**Heart proteome of tafazzin-deficient versus wild-type mice**

Hearts from a tafazzin-deficient mouse model of Barth syndrome were compared with those of wild-type mice, both given solvent only. Loss of tafazzin prevents remodelling of cardiolipin, impairing mitochondrial membranes and respiratory-chain assembly, and causes cardiomyopathy.

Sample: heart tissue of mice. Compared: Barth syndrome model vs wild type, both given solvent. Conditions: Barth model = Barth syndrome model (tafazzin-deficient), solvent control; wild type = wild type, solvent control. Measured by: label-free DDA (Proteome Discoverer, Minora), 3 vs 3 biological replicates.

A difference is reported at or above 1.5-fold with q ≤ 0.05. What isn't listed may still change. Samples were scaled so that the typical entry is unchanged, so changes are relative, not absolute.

Of 2204 proteins compared, 127 were higher and 133 lower in “Barth model” than in “wild type”.

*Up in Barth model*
• Protein Niban 1 (Niban1) — 110x, 3/3 agree
• Microtubule-associated protein 1A (Map1a) — 34x, 3/3 agree
• Bifunctional methylenetetrahydrofolate dehydrogenase/cyclohydrolase, mitochondrial (Mthfd2) — 28x, 3/3 agree
• Delta-1-pyrroline-5-carboxylate synthase (Aldh18a1) — 26x, 3/3 agree
• Amino acid transporter heavy chain SLC3A2 (Slc3a2) — 25x, 3/3 agree
• Serine--tRNA ligase, cytoplasmic (Sars1) — 20x, 3/3 agree
• Mitochondrial 10-formyltetrahydrofolate dehydrogenase (Aldh1l2) — 20x, 3/3 agree
• Cysteine--tRNA ligase, cytoplasmic (Cars1) — 16x, 3/3 agree
• Asparagine--tRNA ligase, cytoplasmic (Nars1) — 16x, 3/3 agree
• Ankyrin repeat domain-containing protein 1 (Ankrd1) — 13x, 3/3 agree
• Glycine--tRNA ligase (Gars1) — 13x, 3/3 agree
• NADH-cytochrome b5 reductase 1 (Cyb5r1) — 13x, 3/3 agree
• 5'-nucleotidase (Nt5e) — 13x, 3/3 agree
• Aldehyde dehydrogenase X, mitochondrial (Aldh1b1) — 12x, 3/3 agree
• SUMO-activating enzyme subunit 1 (Sae1) — 12x, 3/3 agree
• Reticulon-4 (Rtn4) — 12x, 3/3 agree
• Tyrosine--tRNA ligase, cytoplasmic (Yars1) — 11x, 3/3 agree
• Amine oxidase [flavin-containing] A (Maoa) — 11x, 3/3 agree
• Protein enabled homolog (Enah) — 11x, 3/3 agree
• Serine hydroxymethyltransferase, mitochondrial (Shmt2) — 11x, 3/3 agree
• Microtubule-associated protein 1B (Map1b) — 9.2x, 3/3 agree
• Cysteine and glycine-rich protein 2 (Csrp2) — 9x, 3/3 agree
• MICOS complex subunit Mic25 (Chchd6) — 8.3x, 3/3 agree
• Myosin-7 (Myh7) — 7.9x, 3/3 agree
• Calponin-3 (Cnn3) — 7.3x, 3/3 agree
• Latent-transforming growth factor beta-binding protein 4 (Ltbp4) — 7.3x, 3/3 agree
• Integrin alpha-5 (Itga5) — 6.8x, 3/3 agree
• Kinesin light chain 2 (Klc2) — 6.8x, 3/3 agree
• Catechol O-methyltransferase domain-containing protein 1 (Comtd1) — 6.8x, 3/3 agree
• Plexin-B2 (Plxnb2) — 6.7x, 3/3 agree
• Elongation factor 1-alpha 1 (Eef1a1) — 6.6x, 3/3 agree
• Ubiquitin carboxyl-terminal hydrolase isozyme L1 (Uchl1) — 6.6x, 3/3 agree
• HCLS1-associated protein X-1 (Hax1) — 6.2x, 3/3 agree
• LYR motif-containing protein 9 (Lyrm9) — 6.1x, 3/3 agree
• Phosphoenolpyruvate carboxykinase [GTP], mitochondrial (Pck2) — 6x, 3/3 agree
• Thymocyte nuclear protein 1 (Thyn1) — 5.7x, 3/3 agree
• Ubiquinol-cytochrome-c reductase complex assembly factor 3 (Uqcc3) — 5.5x, 3/3 agree
• EF-hand domain-containing protein D2 (Efhd2) — 5.5x, 3/3 agree
• Isoamyl acetate-hydrolyzing esterase 1 homolog (Iah1) — 5.2x, 3/3 agree
• Lon protease homolog, mitochondrial (Lonp1) — 5.1x, 3/3 agree
• Eukaryotic translation initiation factor 3 subunit B (Eif3b) — 5.1x, 3/3 agree
• Synaptopodin 2-like protein (Synpo2l) — 5.1x, 3/3 agree
• Chondroitin sulfate proteoglycan 4 (Cspg4) — 4.7x, 3/3 agree
• Heterogeneous nuclear ribonucleoprotein A0 (Hnrnpa0) — 4.7x, 3/3 agree
• Dolichyl-diphosphooligosaccharide--protein glycosyltransferase subunit 1 (Rpn1) — 4.5x, 3/3 agree
• Apoptosis regulator BAX (Bax) — 4.4x, 3/3 agree
• Golgin subfamily A member 3 (Golga3) — 4.3x, 3/3 agree
• Eukaryotic peptide chain release factor GTP-binding subunit ERF3A (Gspt1) — 4.3x, 3/3 agree
• Bcl-2-like protein 1 (Bcl2l1) — 4.3x, 3/3 agree
• Serrate RNA effector molecule homolog (Srrt) — 4.2x, 3/3 agree
• Angiotensin-converting enzyme (Ace) — 4.1x, 3/3 agree
• Retinoid-inducible serine carboxypeptidase (Scpep1) — 4.1x, 3/3 agree
• Ubiquinone biosynthesis protein COQ4 homolog, mitochondrial (Coq4) — 4x, 3/3 agree
• Catechol O-methyltransferase (Comt) — 4x, 3/3 agree
• Aldo-keto reductase family 1 member A1 (Akr1a1) — 4x, 3/3 agree
• Growth hormone-inducible transmembrane protein (Ghitm) — 4x, 3/3 agree
• Coiled-coil domain-containing protein 22 (Ccdc22) — 4x, 3/3 agree
• Coagulation factor IX (F9) — 3.9x, 3/3 agree
• Optineurin (Optn) — 3.8x, 3/3 agree
• Caspase recruitment domain-containing protein 19 (Card19) — 3.8x, 3/3 agree
• Plastin-2 (Lcp1) — 3.8x, 3/3 agree
• Bcl-2 homologous antagonist/killer (Bak1) — 3.8x, 3/3 agree
• Signal transducing adapter molecule 1 (Stam) — 3.8x, 3/3 agree
• Catenin beta-1 (Ctnnb1) — 3.7x, 3/3 agree
• Tubulin beta-2A chain (Tubb2a) — 3.7x, 3/3 agree
• Y-box-binding protein 3 (Ybx3) — 3.6x, 3/3 agree
• Oligoribonuclease, mitochondrial (Rexo2) — 3.6x, 3/3 agree
• Drebrin-like protein (Dbnl) — 3.5x, 3/3 agree
• Heat shock protein HSP 90-alpha (Hsp90aa1) — 3.4x, 3/3 agree
• Protein archease (Zbtb8os) — 3.3x, 3/3 agree
• Actin, alpha skeletal muscle (Acta1) — 3.3x, 3/3 agree
• Endoglin (Eng) — 3.2x, 3/3 agree
• Protein NDRG1 (Ndrg1) — 3.1x, 3/3 agree
• PDZ and LIM domain protein 4 (Pdlim4) — 3x, 3/3 agree
• Platelet endothelial cell adhesion molecule (Pecam1) — 3x, 3/3 agree
• Golgi reassembly-stacking protein 2 (Gorasp2) — 2.9x, 3/3 agree
• Membrane-associated progesterone receptor component 2 (Pgrmc2) — 2.9x, 3/3 agree
• Sorting nexin-2 (Snx2) — 2.9x, 3/3 agree
• Glutathione S-transferase omega-1 (Gsto1) — 2.8x, 3/3 agree
• AHNAK nucleoprotein 2 (Ahnak2) — 2.8x, 3/3 agree
• Hexokinase-1 (Hk1) — 2.8x, 3/3 agree
• Protein-glutamine gamma-glutamyltransferase 2 (Tgm2) — 2.7x, 3/3 agree
• T-complex protein 1 subunit alpha (Tcp1) — 2.6x, 3/3 agree
• Guanine nucleotide-binding protein G(I)/G(S)/G(O) subunit gamma-12 (Gng12) — 2.6x, 3/3 agree
• Proteolipid protein 2 (Plp2) — 2.5x, 3/3 agree
• Sarcolemmal membrane-associated protein (Slmap) — 2.5x, 3/3 agree
• Phosphoglycerate mutase 1 (Pgam1) — 2.5x, 3/3 agree
• 60 kDa heat shock protein, mitochondrial (Hspd1) — 2.5x, 3/3 agree
• Hypoxanthine-guanine phosphoribosyltransferase (Hprt1) — 2.5x, 3/3 agree
• Nicastrin (Ncstn) — 2.5x, 3/3 agree
• Cytochrome c oxidase subunit 6A1, mitochondrial (Cox6a1) — 2.5x, 3/3 agree
• Alanine--tRNA ligase, cytoplasmic (Aars1) — 2.4x, 3/3 agree
• Eukaryotic translation initiation factor 5 (Eif5) — 2.3x, 3/3 agree
• Nucleoside diphosphate kinase A (Nme1) — 2.3x, 3/3 agree
• Large ribosomal subunit protein eL20 (Rpl18a) — 2.3x, 3/3 agree
• Ubiquinol-cytochrome c reductase complex assembly factor 2 (Uqcc2) — 2.3x, 3/3 agree
• Stress-70 protein, mitochondrial (Hspa9) — 2.2x, 3/3 agree
• Microtubule-associated protein RP/EB family member 1 (Mapre1) — 2.2x, 3/3 agree
• Reticulon-3 (Rtn3) — 2.1x, 3/3 agree
• Filamin-binding LIM protein 1 (Fblim1) — 2x, 3/3 agree
• Glycogenin-1 (Gyg1) — 2x, 3/3 agree
• Vesicle-associated membrane protein-associated protein A (Vapa) — 1.9x, 3/3 agree
• 10 kDa heat shock protein, mitochondrial (Hspe1) — 1.9x, 3/3 agree
• Mitochondrial import receptor subunit TOM70 (Tomm70) — 1.9x, 3/3 agree
• Heat shock protein beta-1 (Hspb1) — 1.8x, 3/3 agree

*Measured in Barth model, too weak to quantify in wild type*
• ERO1-like protein alpha (Ero1a) — 3/3 replicates
• Starch-binding domain-containing protein 1 (Stbd1) — 3/3 replicates
• Glutathione S-transferase A1 (Gsta1) — 3/3 replicates
• Large neutral amino acids transporter small subunit 1 (Slc7a5) — 3/3 replicates
• Phosphoserine aminotransferase (Psat1) — 3/3 replicates
• Peptidyl-prolyl cis-trans isomerase FKBP11 (Fkbp11) — 3/3 replicates
• Interleukin-6 receptor subunit beta (Il6st) — 3/3 replicates
• BRISC and BRCA1-A complex member 1 (Babam1) — 3/3 replicates
• StAR-related lipid transfer protein 5 (Stard5) — 3/3 replicates
• Pyrroline-5-carboxylate reductase 1, mitochondrial (Pycr1) — 3/3 replicates
• Protein Shroom3 (Shroom3) — 3/3 replicates
• Translocation protein SEC62 (Sec62) — 3/3 replicates
• Natriuretic peptides A (Nppa) — 3/3 replicates
• Nuclear receptor-interacting protein 2 (Nrip2) — 3/3 replicates
• Lipoma-preferred partner homolog (Lpp) — 3/3 replicates
• RNA-binding motif, single-stranded-interacting protein 2 (Rbms2) — 3/3 replicates
• Muscleblind-like protein 1 (Mbnl1) — 3/3 replicates
• Tubulin beta-2B chain (Tubb2b) — 3/3 replicates
• Charged multivesicular body protein 3 (Chmp3) — 3/3 replicates
• Eukaryotic translation initiation factor 4 gamma 2 (Eif4g2) — 3/3 replicates
• Ubiquitin-conjugating enzyme E2 variant 2 (Ube2v2) — 3/3 replicates
• Acyl-CoA-binding domain-containing protein 5 (Acbd5) — 3/3 replicates

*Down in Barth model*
• Prostaglandin-H2 D-isomerase (Ptgds) — 17x, 2/2 agree
• Glycogen [starch] synthase, muscle (Gys1) — 16x, 3/3 agree
• Dehydrogenase/reductase SDR family member 7C (Dhrs7c) — 13x, 2/2 agree
• Protein-cysteine N-palmitoyltransferase HHAT-like protein (Hhatl) — 13x, 2/2 agree
• DnaJ homolog subfamily C member 28 (Dnajc28) — 13x, 3/3 agree
• GMP reductase 1 (Gmpr) — 12x, 3/3 agree
• Amine oxidase [flavin-containing] B (Maob) — 11x, 2/2 agree
• Ubiquinone biosynthesis monooxygenase COQ6, mitochondrial (Coq6) — 7.6x, 3/3 agree
• Gamma-enolase (Eno2) — 7.5x, 3/3 agree
• oxoglutarate dehydrogenase (succinyl-transferring) (Ogdhl) — 7.5x, 3/3 agree
• Glutaryl-CoA dehydrogenase, mitochondrial (Gcdh) — 6.9x, 3/3 agree
• Atypical kinase COQ8A, mitochondrial (Coq8a) — 6.1x, 3/3 agree
• Transmembrane protein 65 (Tmem65) — 5.9x, 3/3 agree
• Ras-related protein R-Ras (Rras) — 5.9x, 3/3 agree
• Beta-enolase (Eno3) — 5.6x, 3/3 agree
• Ubiquinone biosynthesis O-methyltransferase, mitochondrial (Coq3) — 5.5x, 2/2 agree
• NADH dehydrogenase [ubiquinone] 1 beta subcomplex subunit 2, mitochondrial (Ndufb2) — 5.5x, 3/3 agree
• Histidine rich calcium binding protein (Hrc) — 5.1x, 3/3 agree
• Endonuclease G, mitochondrial (Endog) — 4.9x, 3/3 agree
• Isochorismatase domain-containing protein 2A (Isoc2a) — 4.6x, 3/3 agree
• Coenzyme Q10A (Coq10a) — 4.6x, 3/3 agree
• Aldo-keto reductase family 1, member B10 (aldose reductase) (Akr1b10) — 4.6x, 3/3 agree
• Glycogen debranching enzyme (Agl) — 4.4x, 3/3 agree
• Glutathione S-transferase Mu 7 (Gstm7) — 4.3x, 3/3 agree
• GPI-linked NAD(P)(+)--arginine ADP-ribosyltransferase 1 (Art1) — 4.2x, 3/3 agree
• Very low-density lipoprotein receptor (Vldlr) — 4.1x, 3/3 agree
• Mitochondrial pyruvate carrier 1 (Mpc1) — 4.1x, 3/3 agree
• Methanethiol oxidase (Selenbp1) — 3.9x, 3/3 agree
• Methylmalonyl-CoA mutase, mitochondrial (Mmut) — 3.9x, 3/3 agree
• Transmembrane protein 126A (Tmem126a) — 3.6x, 3/3 agree
• Phospholamban (Pln) — 3.5x, 3/3 agree
• Methionine-R-sulfoxide reductase B2, mitochondrial (Msrb2) — 3.4x, 3/3 agree
• Myoglobin (Mb) — 3.3x, 3/3 agree
• Aldo-keto reductase family 1 member B1 (Akr1b1) — 3.2x, 3/3 agree
• Deoxyuridine 5'-triphosphate nucleotidohydrolase (Dut) — 3.2x, 3/3 agree
• Glycogen phosphorylase, muscle form (Pygm) — 3.1x, 3/3 agree
• 3-ketoacyl-CoA thiolase, mitochondrial (Acaa2) — 3.1x, 3/3 agree
• Glutathione S-transferase 3, mitochondrial (Mgst3) — 3x, 3/3 agree
• ATP-dependent 6-phosphofructokinase, muscle type (Pfkm) — 3x, 3/3 agree
• Iron-sulfur cluster assembly enzyme ISCU (Iscu) — 2.9x, 3/3 agree
• Mitochondrial pyruvate carrier 2 (Mpc2) — 2.8x, 3/3 agree
• Methylcrotonoyl-CoA carboxylase beta chain, mitochondrial (Mccc2) — 2.8x, 3/3 agree
• NADH dehydrogenase [ubiquinone] 1 alpha subcomplex subunit 9, mitochondrial (Ndufa9) — 2.8x, 3/3 agree
• NADH dehydrogenase [ubiquinone] iron-sulfur protein 7, mitochondrial (Ndufs7) — 2.8x, 3/3 agree
• NADH dehydrogenase [ubiquinone] 1 beta subcomplex subunit 1 (Ndufb1) — 2.8x, 3/3 agree
• NADH-ubiquinone oxidoreductase chain 1 (Mtnd1) — 2.8x, 3/3 agree
• ATP synthase F(1) complex subunit epsilon, mitochondrial (Atp5f1e) — 2.8x, 3/3 agree
• Glycogen phosphorylase, brain form (Pygb) — 2.8x, 3/3 agree
• Glutathione S-transferase kappa 1 (Gstk1) — 2.8x, 3/3 agree
• Isovaleryl-CoA dehydrogenase, mitochondrial (Ivd) — 2.7x, 3/3 agree
• NADH dehydrogenase [ubiquinone] 1 alpha subcomplex subunit 10, mitochondrial (Ndufa10) — 2.7x, 3/3 agree
• NADH dehydrogenase [ubiquinone] 1 alpha subcomplex subunit 11 (Ndufa11) — 2.7x, 3/3 agree
• Adenylate kinase isoenzyme 1 (Ak1) — 2.7x, 3/3 agree
• Ubiquinone biosynthesis protein COQ9, mitochondrial (Coq9) — 2.6x, 3/3 agree
• Creatine kinase M-type (Ckm) — 2.6x, 3/3 agree
• Troponin C, slow skeletal and cardiac muscles (Tnnc1) — 2.6x, 3/3 agree
• NADH-ubiquinone oxidoreductase chain 4 (Mtnd4) — 2.6x, 3/3 agree
• Transthyretin (Ttr) — 2.6x, 3/3 agree
• Cytochrome c oxidase subunit 1 (Mtco1) — 2.5x, 3/3 agree
• Glutamine amidotransferase-like class 1 domain-containing protein 3, mitochondrial (Gatd3) — 2.5x, 3/3 agree
• NADPH-dependent 3-demethoxyubiquinone 3-hydroxylase, mitochondrial (Coq7) — 2.5x, 3/3 agree
• L-lactate dehydrogenase B chain (Ldhb) — 2.5x, 3/3 agree
• cAMP-dependent protein kinase type II-alpha regulatory subunit (Prkar2a) — 2.5x, 3/3 agree
• NADH dehydrogenase [ubiquinone] 1 beta subcomplex subunit 8, mitochondrial (Ndufb8) — 2.5x, 3/3 agree
• Long-chain-fatty-acid--CoA ligase 1 (Acsl1) — 2.5x, 3/3 agree
• NADH dehydrogenase [ubiquinone] iron-sulfur protein 8, mitochondrial (Ndufs8) — 2.5x, 3/3 agree
• Very long-chain specific acyl-CoA dehydrogenase, mitochondrial (Acadvl) — 2.5x, 3/3 agree
• Methylmalonyl-CoA epimerase, mitochondrial (Mcee) — 2.5x, 3/3 agree
• NADH dehydrogenase [ubiquinone] 1 beta subcomplex subunit 10 (Ndufb10) — 2.4x, 3/3 agree
• Cytochrome c oxidase subunit 7A1, mitochondrial (Cox7a1) — 2.4x, 3/3 agree
• Mannose-6-phosphate isomerase (Mpi) — 2.4x, 3/3 agree
• Succinate dehydrogenase [ubiquinone] flavoprotein subunit, mitochondrial (Sdha) — 2.4x, 3/3 agree
• NADH dehydrogenase [ubiquinone] iron-sulfur protein 4, mitochondrial (Ndufs4) — 2.4x, 3/3 agree
• NADH dehydrogenase [ubiquinone] iron-sulfur protein 3, mitochondrial (Ndufs3) — 2.4x, 3/3 agree
• NADH dehydrogenase [ubiquinone] 1 alpha subcomplex subunit 3 (Ndufa3) — 2.4x, 3/3 agree
• Hydroxyacyl-coenzyme A dehydrogenase, mitochondrial (Hadh) — 2.4x, 3/3 agree
• NADH dehydrogenase [ubiquinone] 1 beta subcomplex subunit 9 (Ndufb9) — 2.3x, 3/3 agree
• Cadherin-13 (Cdh13) — 2.3x, 3/3 agree
• Calsequestrin-2 (Casq2) — 2.3x, 3/3 agree
• Cytochrome b (Mt-Cyb) — 2.3x, 3/3 agree
• NADH dehydrogenase [ubiquinone] flavoprotein 1, mitochondrial (Ndufv1) — 2.3x, 3/3 agree
• Carnitine O-palmitoyltransferase 2, mitochondrial (Cpt2) — 2.3x, 3/3 agree
• ADP-ribose glycohydrolase MACROD1 (Macrod1) — 2.3x, 3/3 agree
• Methylmalonate-semialdehyde/malonate-semialdehyde dehydrogenase [acylating], mitochondrial (Aldh6a1) — 2.3x, 3/3 agree
• Electron transfer flavoprotein-ubiquinone oxidoreductase, mitochondrial (Etfdh) — 2.3x, 3/3 agree
• NADH dehydrogenase [ubiquinone] 1 alpha subcomplex subunit 6 (Ndufa6) — 2.3x, 3/3 agree
• Holocytochrome c-type synthase (Hccs) — 2.3x, 3/3 agree
• Cytochrome c oxidase subunit 6A2, mitochondrial (Cox6a2) — 2.3x, 3/3 agree
• Acyl carrier protein, mitochondrial (Ndufab1) — 2.3x, 3/3 agree
• NADH dehydrogenase [ubiquinone] 1 alpha subcomplex subunit 5 (Ndufa5) — 2.3x, 3/3 agree
• NADH dehydrogenase [ubiquinone] iron-sulfur protein 2, mitochondrial (Ndufs2) — 2.2x, 3/3 agree
• NADH dehydrogenase [ubiquinone] 1 alpha subcomplex subunit 12 (Ndufa12) — 2.2x, 3/3 agree
• NADH dehydrogenase [ubiquinone] flavoprotein 3, mitochondrial (Ndufv3) — 2.2x, 3/3 agree
• Dehydrogenase/reductase SDR family member 4 (Dhrs4) — 2.2x, 3/3 agree
• ATP synthase F(0) complex subunit g, mitochondrial (Atp5mg) — 2.2x, 3/3 agree
• Acetyl-CoA acetyltransferase, mitochondrial (Acat1) — 2.2x, 3/3 agree
• NADH dehydrogenase [ubiquinone] 1 beta subcomplex subunit 7 (Ndufb7) — 2.2x, 3/3 agree
• L-lactate dehydrogenase A chain (Ldha) — 2.2x, 3/3 agree
• NADH dehydrogenase [ubiquinone] iron-sulfur protein 6, mitochondrial (Ndufs6) — 2.1x, 3/3 agree
• NADH dehydrogenase [ubiquinone] iron-sulfur protein 5 (Ndufs5) — 2.1x, 3/3 agree
• Sarcalumenin (Srl) — 2.1x, 3/3 agree
• Mitochondrial 2-oxoglutarate/malate carrier protein (Slc25a11) — 2.1x, 3/3 agree
• Proteasome subunit beta type-4 (Psmb4) — 2.1x, 3/3 agree
• Succinate dehydrogenase cytochrome b560 subunit, mitochondrial (Sdhc) — 2.1x, 3/3 agree
• ADP/ATP translocase 1 (Slc25a4) — 2.1x, 3/3 agree
• Pyruvate kinase PKM (Pkm) — 2.1x, 3/3 agree
• NADH dehydrogenase [ubiquinone] 1 alpha subcomplex subunit 2 (Ndufa2) — 2.1x, 3/3 agree
• ATP synthase peripheral stalk subunit d, mitochondrial (Atp5pd) — 2x, 3/3 agree
• NADH dehydrogenase [ubiquinone] 1 beta subcomplex subunit 4 (Ndufb4) — 2x, 3/3 agree
• Short-chain specific acyl-CoA dehydrogenase, mitochondrial (Acads) — 2x, 3/3 agree
• NADH dehydrogenase [ubiquinone] 1 beta subcomplex subunit 3 (Ndufb3) — 2x, 3/3 agree
• NADH dehydrogenase [ubiquinone] 1 alpha subcomplex subunit 13 (Ndufa13) — 2x, 3/3 agree
• NADH dehydrogenase [ubiquinone] flavoprotein 2, mitochondrial (Ndufv2) — 2x, 3/3 agree
• Mitochondrial carnitine/acylcarnitine carrier protein (Slc25a20) — 2x, 3/3 agree
• Creatine kinase S-type, mitochondrial (Ckmt2) — 2x, 3/3 agree
• NADH dehydrogenase [ubiquinone] 1 beta subcomplex subunit 6 (Ndufb6) — 2x, 3/3 agree
• NADH dehydrogenase [ubiquinone] 1 alpha subcomplex subunit 8 (Ndufa8) — 2x, 3/3 agree
• Sarcoplasmic/endoplasmic reticulum calcium ATPase 2 (Atp2a2) — 2x, 3/3 agree
• Malate dehydrogenase, cytoplasmic (Mdh1) — 2x, 3/3 agree
• Protein phosphatase 1 regulatory subunit 3A (Ppp1r3a) — 1.9x, 3/3 agree
• Phosphoglycerate mutase 2 (Pgam2) — 1.9x, 3/3 agree
• ATP synthase F(0) complex subunit k, mitochondrial (Atp5mk) — 1.9x, 3/3 agree
• PDZ and LIM domain protein 5 (Pdlim5) — 1.9x, 3/3 agree
• COMM domain-containing protein 2 (Commd2) — 1.9x, 3/3 agree
• Plectin (Plec) — 1.9x, 3/3 agree
• LIM domain-binding protein 3 (Ldb3) — 1.9x, 3/3 agree
• Succinate dehydrogenase [ubiquinone] iron-sulfur subunit, mitochondrial (Sdhb) — 1.9x, 3/3 agree
• Cytochrome b-c1 complex subunit Rieske, mitochondrial (Uqcrfs1) — 1.9x, 3/3 agree
• Myomesin 2 (Myom2) — 1.8x, 3/3 agree
• Solute carrier family 25 member 3 (Slc25a3) — 1.8x, 3/3 agree
• NADH dehydrogenase [ubiquinone] 1 subunit C2 (Ndufc2) — 1.8x, 3/3 agree
• Alpha-1-antitrypsin 1-1 (Serpina1a) — 1.8x, 3/3 agree
• ATP synthase F(0) complex subunit e, mitochondrial (Atp5me) — 1.7x, 3/3 agree

The rises are dominated by an ATF4-type integrated stress response: cytosolic tRNA synthetases (Sars1, Cars1, Nars1, Gars1, Yars1), one-carbon enzymes (Mthfd2, Aldh1l2, Shmt2), proline synthesis (Aldh18a1, Pycr1) and amino-acid transporters (Slc3a2, Slc7a5). Several coenzyme Q biosynthesis proteins (Coq3, Coq6, Coq8a) and complex I subunits fall, in line with respiratory-chain damage. Ankrd1 and Myh7 go up, both markers of cardiac stress remodelling.